lrp – Leucine-responsive regulatory protein in Escherichia coli [P0ACJ0]

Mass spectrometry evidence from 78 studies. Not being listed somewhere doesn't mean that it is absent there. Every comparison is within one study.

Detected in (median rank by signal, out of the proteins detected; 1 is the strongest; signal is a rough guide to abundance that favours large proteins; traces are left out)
- cultured cells (Escherichia coli with Piromyces finnis)	#240 of 1600 (1 study)
- biofilm	#320 of 2100 (2 studies, 130 to 510)
- cultured cells	#330 of 1600 (65 studies, middle half 230 to 450)
- cultured cells (Escherichia coli with Escherichia virus T7)	#530 of 2700 (1 study)
- cultured cells (Escherichia coli with Escherichia phage hildybeyeler)	#500 of 2400 (1 study)
- adhered cells	#420 of 1000 (1 study)
- cultured cells (Escherichia coli with Eggerthella lenta)	#790 of 1300 (1 study)
- SNU-C5 cells (Homo sapiens with Escherichia coli)	#5400 of 9100 (1 study)

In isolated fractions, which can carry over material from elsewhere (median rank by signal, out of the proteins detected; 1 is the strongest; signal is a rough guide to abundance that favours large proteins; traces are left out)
- cultured cells, soluble fraction	#120 of 2100 (1 study)
- cultured cells, protein aggregates	#150 of 2400 (1 study)
- cultured cells, 50S ribosomal subunits	#87 of 560 (1 study)
- cultured cells, insoluble fraction	#200 of 1600 (2 studies, 160 to 240)
- cultured cells, inclusion bodies	#190 of 1100 (1 study)
- cultured cells, soluble high molecular weight fraction	#310 of 1800 (1 study)
- cultured cells, membrane vesicles, gradient fraction 11	#440 of 1900 (1 study)
- cultured cells, membranes	#380 of 1300 (1 study)

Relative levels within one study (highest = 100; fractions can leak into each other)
- fractions of cultured cells: membrane vesicles, gradient fraction 11 100, membrane vesicles, gradient fraction 2 66, membrane vesicles, gradient fraction 10 59, membrane vesicles 57, down to membrane vesicles, gradient fraction 3 30
- fractions of cultured cells: Tris-soluble fraction 100, Tris/SDS-soluble fraction 87

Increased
- extraintestinal pathogenic Escherichia coli strain UTI89 grown in LB to mid-log phase; miaA deletion vs wild type: 1.6× (n=3)
- Escherichia coli K-12 MG1655 cells grown in Gutnick minimal medium and nitrogen-starved for 24 h; hfq deletion vs wild type: 1.4× (n=3)
- engineered formatotrophic Escherichia coli K4 strains carrying the mevalonate pathway plasmid; K4M* strain vs K4e parental strain, during mevalonate production: 1.5× (n=4)
- engineered formatotrophic Escherichia coli K4 strains carrying the mevalonate pathway plasmid; evolved K4Me1 vs K4e parental strain, during mevalonate production: 1.8× (n=4)
- human SNU-C5 colorectal cancer cells; EPEC-0 infection (2 h) vs uninfected: 10× (n=2)
- human SNU-C5 colorectal cancer cells; EPEC-1 infection (2 h) vs uninfected: 56× (n=2)
- human SNU-C5 colorectal cancer cells; EPEC-2 infection (2 h) vs uninfected: 47× (n=2)
- human SNU-C5 colorectal cancer cells; EPEC-1 TirAA infection (2 h) vs uninfected: 67× (n=2)

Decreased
- Escherichia coli ATCC 25922 grown to early stationary phase in Mueller-Hinton broth; nitroxoline-resistant mutant M1 vs wild type: 2.4× (n=4)
- Escherichia coli ATCC 25922 grown to early stationary phase in Mueller-Hinton broth; nitroxoline-resistant mutant M7 vs wild type: 2.2× (n=4)
- Escherichia coli ATCC 25922 grown to early stationary phase in Mueller-Hinton broth; nitroxoline-resistant mutant M10 vs wild type: 2.2× (n=4)
- Escherichia coli K-12 MG1655 cultures; lon E240K suppressor vs rnpA49 parent, both at 30 C: 1.4× (n=2)
- Escherichia coli K-12 MG1655 cultures; 5x rnpA49 amplification vs rnpA49 parent, both at 30 C: 1.3× (n=2)
- Escherichia coli K-12 MG1655 cultures; 5x rnpA49 amplification vs rnpA49 parent, both at 40 C: 1.3× (n=2)
- Escherichia coli BW25113 cells grown anaerobically in LB with nitrate; tusA deletion vs wild type: 1.8× (n=3)
- Escherichia coli BW25113 cells grown in M9 minimal medium; glucose plus casamino acids vs glucose only, wild type: 3.1× (n=3)
- Escherichia coli BW25113 cells grown in M9 minimal medium; glucose plus casamino acids vs glucose only, argR deletion: 2.4× (n=3)
- Escherichia coli cells grown in M9 minimal medium; glucose plus casamino acids vs glucose only, strain LY177: 2.1× (n=3)
- Escherichia coli BW25113 cells grown in Mueller Hinton broth, exponential phase; tolC ybjP double deletion vs wild type, exponential phase: 3.4× (n=3)
- Escherichia coli BW25113 cells grown in Mueller Hinton broth, stationary phase; tolC ybjP double deletion vs wild type, stationary phase: 1.8× (n=3)

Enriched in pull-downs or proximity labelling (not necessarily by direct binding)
- anti-FLAG pull-downs from Escherichia coli K12 lysate with TEV elution; RpoB-SPA pull-down vs untagged K12 mock pull-down: 360× (n=3, technical repeats)
- soluble lysate of Escherichia coli on Ni-NTA columns; Resc4 pull-down vs column without bait: 29× (n=2)

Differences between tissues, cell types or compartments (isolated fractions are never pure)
- Escherichia coli K-12 MG1655 cells grown in LB to early stationary phase; Tris/Triton X-100-soluble fraction vs Tris-soluble fraction: quantified only in Tris-soluble (n=3)